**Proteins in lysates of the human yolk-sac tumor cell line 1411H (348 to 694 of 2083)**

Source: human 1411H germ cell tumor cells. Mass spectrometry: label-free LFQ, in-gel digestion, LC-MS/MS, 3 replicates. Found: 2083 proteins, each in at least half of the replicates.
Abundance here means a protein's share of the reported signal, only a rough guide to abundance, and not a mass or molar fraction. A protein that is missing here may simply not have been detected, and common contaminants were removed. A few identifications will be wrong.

CIRBP Cold-inducible RNA-binding protein; 0.036%
SNU13 NHP2-like protein 1; 0.035%
MYL6 Myosin light polypeptide 6; 0.035%
EIF4A1 Eukaryotic initiation factor 4A-I; 0.035%
PDIA5 Protein disulfide-isomerase A5; 0.035%
RAP1B/RAP1A/RAP1BL Ras-related protein Rap-1b; 0.035%
SLIRP SRA stem-loop-interacting RNA-binding protein, mitochondrial; 0.034%
SLC25A1 Tricarboxylate transport protein, mitochondrial; 0.034%
UGGT1 UDP-glucose:glycoprotein glucosyltransferase 1; 0.034%
ECH1 Delta(3,5)-Delta(2,4)-dienoyl-CoA isomerase, mitochondrial; 0.034%
DNAJB11 DnaJ homolog subfamily B member 11; 0.034%
RPS2 Small ribosomal subunit protein uS5; 0.034%
DAZAP1 DAZ-associated protein 1; 0.034%
TXNDC12 Thioredoxin domain-containing protein 12; 0.034%
CALM3/CALM2/CALM1 Calmodulin-3; 0.033%
SLC25A11 Mitochondrial 2-oxoglutarate/malate carrier protein; 0.033%
COPB1 Coatomer subunit beta; 0.033%
XRN2 5'-3' exoribonuclease 2; 0.033%
PCBP2 Poly(rC) binding protein 2; 0.033%
PLOD1 Procollagen-lysine,2-oxoglutarate 5-dioxygenase 1; 0.032%
EMC1 ER membrane protein complex subunit 1; 0.032%
ALDH7A1 Alpha-aminoadipic semialdehyde dehydrogenase; 0.032%
SSR4 Translocon-associated protein subunit delta; 0.032%
SMC3 Structural maintenance of chromosomes protein 3; 0.032%
CBX1 Chromobox protein homolog 1; 0.032%
HCFC1 Host cell factor 1; 0.031%
TOMM70 Mitochondrial import receptor subunit TOM70; 0.031%
NUP93 Nuclear pore complex protein Nup93; 0.031%
IGF2BP3 Insulin-like growth factor 2 mRNA-binding protein 3; 0.031%
PA2G4 Proliferation-associated protein 2G4; 0.031%
FLOT2 Flotillin-2; 0.031%
CTSZ Cathepsin Z; 0.031%
FH Fumarate hydratase, mitochondrial; 0.031%
SPINT1 Kunitz-type protease inhibitor 1; 0.031%
PGAM5 Serine/threonine-protein phosphatase PGAM5, mitochondrial; 0.031%
DSP Desmoplakin; 0.031%
AIFM1 Apoptosis-inducing factor 1, mitochondrial; 0.031%
HEXB Beta-hexosaminidase subunit beta; 0.031%
MESD LRP chaperone MESD; 0.03%
LAMB1 Laminin subunit beta-1; 0.03%
GLB1 Beta-galactosidase; 0.03%
TLN1 Talin-1; 0.03%
HDHD5 Haloacid dehalogenase-like hydrolase domain-containing 5; 0.03%
SLC1A5 Neutral amino acid transporter B(0); 0.03%
DDX1 ATP-dependent RNA helicase DDX1; 0.03%
EPRS1 Bifunctional glutamate/proline--tRNA ligase; 0.03%
ITGB1 Integrin beta-1; 0.03%
ACADM Medium-chain specific acyl-CoA dehydrogenase, mitochondrial; 0.03%
CCT6A T-complex protein 1 subunit zeta; 0.03%
PRPF40A Pre-mRNA-processing factor 40 homolog A; 0.029%
SNRPA1 U2 small nuclear ribonucleoprotein A'; 0.029%
ETFA Electron transfer flavoprotein subunit alpha, mitochondrial; 0.029%
LRP1 Prolow-density lipoprotein receptor-related protein 1; 0.029%
RCC2 Protein RCC2; 0.029%
PRDX6 Peroxiredoxin-6; 0.029%
VAPB Vesicle-associated membrane protein-associated protein B/C; 0.029%
U2SURP U2 snRNP-associated SURP motif-containing protein; 0.029%
PMPCB Mitochondrial-processing peptidase subunit beta; 0.029%
TPP1 Tripeptidyl-peptidase 1; 0.029%
RPS3A Small ribosomal subunit protein eS1; 0.029%
ARF1/ARF3 ADP-ribosylation factor 1; 0.029%
TUBB Tubulin beta chain; 0.029%
RTCB RNA-splicing ligase RtcB homolog; 0.029%
SSBP1 Single-stranded DNA-binding protein, mitochondrial; 0.029%
ATP1B3 Sodium/potassium-transporting ATPase subunit beta-3; 0.029%
MTREX Exosome RNA helicase MTR4; 0.028%
SEC61A1 Protein transport protein Sec61 subunit alpha isoform 1; 0.028%
DHCR7 7-dehydrocholesterol reductase; 0.028%
RPS10 Small ribosomal subunit protein eS10; 0.028%
RPL7 Large ribosomal subunit protein uL30; 0.028%
CNPY2 Protein canopy homolog 2; 0.028%
CSNK2A1/CSNK2A3 Casein kinase II subunit alpha; 0.028%
PPT1 Palmitoyl-protein thioesterase 1; 0.028%
EIF3B Eukaryotic translation initiation factor 3 subunit B; 0.028%
RBM39 RNA-binding protein 39; 0.028%
FAF2 FAS-associated factor 2; 0.028%
BUB3 Mitotic checkpoint protein BUB3; 0.028%
NOLC1 Nucleolar and coiled-body phosphoprotein 1; 0.028%
H1-4 Histone H1.4; 0.028%
ATP5PD ATP synthase peripheral stalk subunit d, mitochondrial; 0.027%
SEPTIN9 Septin-9; 0.027%
RPS12 Small ribosomal subunit protein eS12; 0.027%
RPS4X Small ribosomal subunit protein eS4, X isoform; 0.027%
RBM3 RNA-binding protein 3; 0.027%
CCT5 T-complex protein 1 subunit epsilon; 0.027%
UFL1 E3 UFM1-protein ligase 1; 0.027%
CTNNB1 Catenin beta-1; 0.027%
GLIPR2 Golgi-associated plant pathogenesis-related protein 1; 0.027%
CST1 Cystatin-SN; 0.027%
AASS Alpha-aminoadipic semialdehyde synthase, mitochondrial; 0.027%
DARS1 Aspartate--tRNA ligase, cytoplasmic; 0.026%
NIPSNAP1 Protein NipSnap homolog 1; 0.026%
TMED9 Transmembrane emp24 domain-containing protein 9; 0.026%
COPG1 Coatomer subunit gamma-1; 0.026%
ACADSB Short/branched chain specific acyl-CoA dehydrogenase, mitochondrial; 0.026%
ETFB Electron transfer flavoprotein subunit beta; 0.026%
FLOT1 Flotillin-1; 0.026%
GGH Gamma-glutamyl hydrolase; 0.026%
CDC42 Cell division control protein 42 homolog; 0.026%
SMCHD1 Structural maintenance of chromosomes flexible hinge domain-containing protein 1; 0.026%
HSD17B12 Very-long-chain 3-oxoacyl-CoA reductase; 0.026%
ATAD3A ATPase family AAA domain-containing protein 3A; 0.026%
AQR RNA helicase aquarius; 0.026%
ATP5PB ATP synthase peripheral stalk subunit b, mitochondrial; 0.026%
PCYOX1 Prenylcysteine oxidase 1; 0.025%
CLIC1 Chloride intracellular channel protein 1; 0.025%
SF3B4 Splicing factor 3B subunit 4; 0.025%
XPO1 Exportin-1; 0.025%
ERLIN1 Erlin-1; 0.025%
NSDHL Sterol-4-alpha-carboxylate 3-dehydrogenase, decarboxylating; 0.025%
ACTL6A Actin-like protein 6A; 0.025%
SSR1 Translocon-associated protein subunit alpha; 0.025%
SNRPE Small nuclear ribonucleoprotein E; 0.025%
RANGAP1 Ran GTPase-activating protein 1; 0.025%
SRRT Serrate RNA effector molecule homolog; 0.025%
VAPA Vesicle-associated membrane protein-associated protein A; 0.025%
SEC22B Vesicle-trafficking protein SEC22b; 0.025%
STX7 Syntaxin-7; 0.025%
PRDX5 Peroxiredoxin-5, mitochondrial; 0.025%
CTNND1 Catenin delta-1; 0.025%
RPL18A Large ribosomal subunit protein eL20; 0.024%
HSPA4 Heat shock 70 kDa protein 4; 0.024%
GNS N-acetylglucosamine-6-sulfatase; 0.024%
GNAI3 Guanine nucleotide-binding protein G(i) subunit alpha-3; 0.024%
RAVER1 Ribonucleoprotein PTB-binding 1; 0.024%
PRPF6 Pre-mRNA-processing factor 6; 0.024%
TMEM33 Transmembrane protein 33; 0.024%
CDC5L Cell division cycle 5-like protein; 0.024%
IDH3A Isocitrate dehydrogenase [NAD] subunit alpha, mitochondrial; 0.024%
RPL7A Large ribosomal subunit protein eL8; 0.024%
COX4I1 Cytochrome c oxidase subunit 4 isoform 1, mitochondrial; 0.024%
RBM15 RNA-binding protein 15; 0.024%
MDN1 Midasin; 0.024%
CALD1 Caldesmon; 0.023%
SACM1L Phosphatidylinositol-3-phosphatase SAC1; 0.023%
CCAR1 Cell division cycle and apoptosis regulator protein 1; 0.023%
HEXA Beta-hexosaminidase subunit alpha; 0.023%
ATP5F1C ATP synthase F(1) complex subunit gamma, mitochondrial; 0.023%
CYB5B Cytochrome b5 type B; 0.023%
DYNLL2 Dynein light chain 2, cytoplasmic; 0.023%
FBN2 Fibrillin-2; 0.023%
LAMC1 Laminin subunit gamma-1; 0.023%
COA7 Cytochrome c oxidase assembly factor 7; 0.023%
NIP7 60S ribosome subunit biogenesis protein NIP7 homolog; 0.023%
EIF6 Eukaryotic translation initiation factor 6; 0.023%
LRPAP1 Alpha-2-macroglobulin receptor-associated protein; 0.023%
CHERP Calcium homeostasis endoplasmic reticulum protein; 0.023%
CAPZA1 F-actin-capping protein subunit alpha-1; 0.023%
EEF1B2 Elongation factor 1-beta; 0.023%
PRMT1 Protein arginine N-methyltransferase 1; 0.022%
AK2 Adenylate kinase 2, mitochondrial; 0.022%
PLRG1 Pleiotropic regulator 1; 0.022%
SNRPF Small nuclear ribonucleoprotein F; 0.022%
ABHD10 Palmitoyl-protein thioesterase ABHD10, mitochondrial; 0.022%
SMC1A Structural maintenance of chromosomes protein 1A; 0.022%
SF1 Splicing factor 1; 0.022%
VCAN Versican core protein; 0.022%
MYOF Myoferlin; 0.022%
GATD3 Glutamine amidotransferase-like class 1 domain-containing protein 3, mitochondrial; 0.021%
LIMA1 LIM domain and actin-binding protein 1; 0.021%
CYC1 Cytochrome c1, heme protein, mitochondrial; 0.021%
MARCKSL1 MARCKS-related protein; 0.021%
TAGLN2 Transgelin-2; 0.021%
SON Protein SON; 0.021%
GNB2 Guanine nucleotide-binding protein G(I)/G(S)/G(T) subunit beta-2; 0.021%
PMPCA Mitochondrial-processing peptidase subunit alpha; 0.021%
HNRNPH2 Heterogeneous nuclear ribonucleoprotein H2; 0.021%
DDX39A ATP-dependent RNA helicase DDX39A; 0.021%
SCFD1 Sec1 family domain-containing protein 1; 0.021%
PELP1 Proline-, glutamic acid- and leucine-rich protein 1; 0.021%
EIF3I Eukaryotic translation initiation factor 3 subunit I; 0.021%
AP2A1 AP-2 complex subunit alpha-1; 0.021%
ATL2 Atlastin-2; 0.021%
AK4 Adenylate kinase 4, mitochondrial; 0.021%
EPB41L2 Band 4.1-like protein 2; 0.021%
GPC4 Glypican-4; 0.021%
M6PR Cation-dependent mannose-6-phosphate receptor; 0.021%
COLGALT1 Procollagen galactosyltransferase 1; 0.021%
PSMB5 Proteasome subunit beta type-5; 0.02%
EIF4G1 Eukaryotic translation initiation factor 4 gamma 1; 0.02%
TBL3 Transducin beta-like protein 3; 0.02%
SRSF10 Serine/arginine-rich splicing factor 10; 0.02%
RPS14 Small ribosomal subunit protein uS11; 0.02%
EPHX1 Epoxide hydrolase 1; 0.02%
MOGS Mannosyl-oligosaccharide glucosidase; 0.02%
NOL11 Nucleolar protein 11; 0.02%
ACBD3 Golgi resident protein GCP60; 0.02%
SLC2A1 Solute carrier family 2, facilitated glucose transporter member 1; 0.02%
FTSJ3 pre-rRNA 2'-O-ribose RNA methyltransferase FTSJ3; 0.02%
PODXL Podocalyxin; 0.02%
ATP5MG ATP synthase F(0) complex subunit g, mitochondrial; 0.02%
CAPZB F-actin-capping protein subunit beta; 0.02%
EMG1 Ribosomal RNA small subunit methyltransferase NEP1; 0.02%
WDR12 Ribosome biogenesis protein WDR12; 0.02%
DDX47 Probable ATP-dependent RNA helicase DDX47; 0.02%
ARL8B ADP-ribosylation factor-like protein 8B; 0.02%
STRBP Spermatid perinuclear RNA-binding protein; 0.02%
PPP1CB Serine/threonine-protein phosphatase PP1-beta catalytic subunit; 0.02%
EIF2S3/EIF2S3B Eukaryotic translation initiation factor 2 subunit 3; 0.02%
DLAT Dihydrolipoyllysine-residue acetyltransferase component of pyruvate dehydrogenase complex, mitochondrial; 0.02%
CCAR2 Cell cycle and apoptosis regulator protein 2; 0.02%
EIF3A Eukaryotic translation initiation factor 3 subunit A; 0.02%
RAB1B Ras-related protein Rab-1B; 0.02%
L2HGDH L-2-hydroxyglutarate dehydrogenase, mitochondrial; 0.019%
API5 Apoptosis inhibitor 5; 0.019%
RPL22 Large ribosomal subunit protein eL22; 0.019%
BOP1 Ribosome biogenesis protein BOP1; 0.019%
RPS23 Small ribosomal subunit protein uS12; 0.019%
VDAC3 Non-selective voltage-gated ion channel VDAC3; 0.019%
RPS15A Small ribosomal subunit protein uS8; 0.019%
TM9SF2 Transmembrane 9 superfamily member 2; 0.019%
LMAN1 Protein ERGIC-53; 0.019%
DDX27 Probable ATP-dependent RNA helicase DDX27; 0.019%
RTN3 Reticulon-3; 0.019%
RPS13 Small ribosomal subunit protein uS15; 0.019%
PRCP Lysosomal Pro-X carboxypeptidase; 0.019%
HIGD1A HIG1 domain family member 1A, mitochondrial; 0.019%
RAB14 Ras-related protein Rab-14; 0.019%
RAC1/RAC3 Ras-related C3 botulinum toxin substrate 1; 0.018%
SRRM1 Serine/arginine repetitive matrix protein 1; 0.018%
ALCAM CD166 antigen; 0.018%
DAD1 Dolichyl-diphosphooligosaccharide--protein glycosyltransferase subunit DAD1; 0.018%
CRTAP Cartilage-associated protein; 0.018%
NPEPPS Puromycin-sensitive aminopeptidase; 0.018%
MRPS22 Small ribosomal subunit protein mS22; 0.018%
PGAM1 Phosphoglycerate mutase 1; 0.018%
P4HA2 Prolyl 4-hydroxylase subunit alpha-2; 0.018%
ACLY ATP-citrate synthase; 0.018%
G3BP1 Ras GTPase-activating protein-binding protein 1; 0.018%
SLC25A18 Mitochondrial glutamate carrier 2; 0.018%
LGALS1 Galectin-1; 0.018%
PPP2R1A Serine/threonine-protein phosphatase 2A 65 kDa regulatory subunit A alpha isoform; 0.018%
RPLP1 Large ribosomal subunit protein P1; 0.018%
ARCN1 Coatomer subunit delta; 0.018%
RPL9 Large ribosomal subunit protein uL6; 0.018%
POR NADPH--cytochrome P450 reductase; 0.018%
GSTP1 Glutathione S-transferase P; 0.017%
ALYREF THO complex subunit 4; 0.017%
TKT Transketolase; 0.017%
RARS1 Arginine--tRNA ligase, cytoplasmic; 0.017%
NPM3 Nucleoplasmin-3; 0.017%
RPL10 Large ribosomal subunit protein uL16; 0.017%
RPS20 Small ribosomal subunit protein uS10; 0.017%
CPSF7 Cleavage and polyadenylation specificity factor subunit 7; 0.017%
TOMM40 Mitochondrial import receptor subunit TOM40 homolog; 0.017%
CPT2 Carnitine O-palmitoyltransferase 2, mitochondrial; 0.017%
GOLM1 Golgi membrane protein 1; 0.017%
SSB Lupus La protein; 0.017%
ACOX3 Peroxisomal acyl-coenzyme A oxidase 3; 0.017%
RPS11 Small ribosomal subunit protein uS17; 0.017%
CDH2 Cadherin-2; 0.017%
VAMP8 Vesicle-associated membrane protein 8; 0.017%
CORO1C Coronin-1C; 0.017%
LAP3 Cytosol aminopeptidase; 0.017%
NCLN BOS complex subunit NCLN; 0.017%
MAK16 Protein MAK16 homolog; 0.017%
DHRS7 Dehydrogenase/reductase SDR family member 7; 0.017%
TECR Very-long-chain enoyl-CoA reductase; 0.017%
ACAT1 Acetyl-CoA acetyltransferase, mitochondrial; 0.017%
RPL8 Large ribosomal subunit protein uL2; 0.017%
CHCHD3 MICOS complex subunit MIC19; 0.017%
POFUT1 GDP-fucose protein O-fucosyltransferase 1; 0.017%
ITGA5 Integrin alpha-5; 0.017%
SNW1 SNW domain-containing protein 1; 0.017%
RHOA Transforming protein RhoA; 0.017%
TUBB2B Tubulin beta-2B chain; 0.017%
SMARCA5 SWI/SNF-related matrix-associated actin-dependent regulator of chromatin subfamily A member 5; 0.016%
MAGOHB Protein mago nashi homolog 2; 0.016%
FAM3C Protein FAM3C; 0.016%
PSIP1 PC4 and SFRS1-interacting protein; 0.016%
PNN Pinin; 0.016%
SEPTIN2 Septin-2; 0.016%
MACROH2A1 Core histone macro-H2A.1; 0.016%
SEC24C Protein transport protein Sec24C; 0.016%
RPL10A Large ribosomal subunit protein uL1; 0.016%
TM9SF4 Transmembrane 9 superfamily member 4; 0.016%
P3H1 Prolyl 3-hydroxylase 1; 0.016%
RPS18 Small ribosomal subunit protein uS13; 0.016%
ATXN2L Ataxin-2-like protein; 0.016%
CSTF3 Cleavage stimulation factor subunit 3; 0.016%
CPSF1 Cleavage and polyadenylation specificity factor subunit 1; 0.016%
MANF Mesencephalic astrocyte-derived neurotrophic factor; 0.016%
STIP1 Stress-induced-phosphoprotein 1; 0.016%
DNAJC10 DnaJ homolog subfamily C member 10; 0.016%
SEC23B Protein transport protein Sec23B; 0.016%
RSL1D1 Ribosomal L1 domain-containing protein 1; 0.016%
IDH1 Isocitrate dehydrogenase [NADP] cytoplasmic; 0.016%
MAN2B1 Lysosomal alpha-mannosidase; 0.016%
STT3B Dolichyl-diphosphooligosaccharide--protein glycosyltransferase subunit STT3B; 0.015%
RPL13A Large ribosomal subunit protein uL13; 0.015%
AGMAT Guanidino acid hydrolase, mitochondrial; 0.015%
SUCLG2 Succinate--CoA ligase [GDP-forming] subunit beta, mitochondrial; 0.015%
SNRPG/SNRPGP15 Small nuclear ribonucleoprotein G; 0.015%
FRS2 Fibroblast growth factor receptor substrate 2; 0.015%
NCSTN Nicastrin; 0.015%
FIP1L1 Pre-mRNA 3'-end-processing factor FIP1; 0.015%
HIBADH 3-hydroxyisobutyrate dehydrogenase, mitochondrial; 0.015%
MAVS Mitochondrial antiviral-signaling protein; 0.015%
APEX1 DNA repair nuclease/redox regulator APEX1; 0.015%
SUPT6H Transcription elongation factor SPT6; 0.015%
SEPTIN11 Septin-11; 0.015%
HDGF Hepatoma-derived growth factor; 0.015%
LMAN2L VIP36-like protein; 0.015%
CPSF2 Cleavage and polyadenylation specificity factor subunit 2; 0.015%
ATP5F1D ATP synthase F(1) complex subunit delta, mitochondrial; 0.015%
DDX23 Probable ATP-dependent RNA helicase DDX23; 0.015%
TBL1XR1 F-box-like/WD repeat-containing protein TBL1XR1; 0.015%
ACOX1 Peroxisomal acyl-coenzyme A oxidase 1; 0.015%
SRSF5 Serine/arginine-rich splicing factor 5; 0.015%
GLG1 Golgi apparatus protein 1; 0.015%
ATP1B1 Sodium/potassium-transporting ATPase subunit beta-1; 0.015%
WDR75 WD repeat-containing protein 75; 0.015%
PGK1 Phosphoglycerate kinase 1; 0.015%
GFM1 Elongation factor G, mitochondrial; 0.015%
RNPS1 RNA-binding protein with serine-rich domain 1; 0.015%
NOP2 28S rRNA (cytosine(4447)-C(5))-methyltransferase; 0.015%
EIF4B Eukaryotic translation initiation factor 4B; 0.015%
FKBP9 Peptidyl-prolyl cis-trans isomerase FKBP9; 0.015%
ILVBL 2-hydroxyacyl-CoA lyase 2; 0.015%
NUP107 Nuclear pore complex protein Nup107; 0.015%
TIA1 TIA1 cytotoxic granule associated RNA binding protein; 0.015%
PGRMC2 Membrane-associated progesterone receptor component 2; 0.015%
MIA3 Transport and Golgi organization protein 1 homolog; 0.015%
SF3A2 Splicing factor 3A subunit 2; 0.015%
HINT2 Adenosine 5'-monophosphoramidase HINT2; 0.015%
STRAP Serine-threonine kinase receptor-associated protein; 0.015%
RAE1 mRNA export factor RAE1; 0.014%
HADH Hydroxyacyl-coenzyme A dehydrogenase, mitochondrial; 0.014%
EHHADH Peroxisomal bifunctional enzyme; 0.014%
VCL Vinculin; 0.014%
DDRGK1 DDRGK domain-containing protein 1; 0.014%
DECR1 2,4-dienoyl-CoA reductase [(3E)-enoyl-CoA-producing], mitochondrial; 0.014%
CAPZA2 F-actin-capping protein subunit alpha-2; 0.014%
DKC1 H/ACA ribonucleoprotein complex subunit DKC1; 0.014%
TRA2A Transformer-2 protein homolog alpha; 0.014%
MYEF2 Myelin expression factor 2; 0.014%
COMT Catechol O-methyltransferase; 0.014%
BCAS2 Pre-mRNA-splicing factor SPF27; 0.014%
CLPX ATP-dependent clpX-like chaperone, mitochondrial; 0.014%
SUCLG1 Succinate--CoA ligase [ADP/GDP-forming] subunit alpha, mitochondrial; 0.014%
MLEC Malectin; 0.014%
RAB18 Ras-related protein Rab-18; 0.014%
NOP56 Nucleolar protein 56; 0.014%
DNMT3A DNA (cytosine-5)-methyltransferase 3A; 0.014%
SUMO1/SUMO1P1 Small ubiquitin-related modifier 1; 0.014%
SLC29A1 Equilibrative nucleoside transporter 1; 0.014%
XAB2 Pre-mRNA-splicing factor SYF1; 0.014%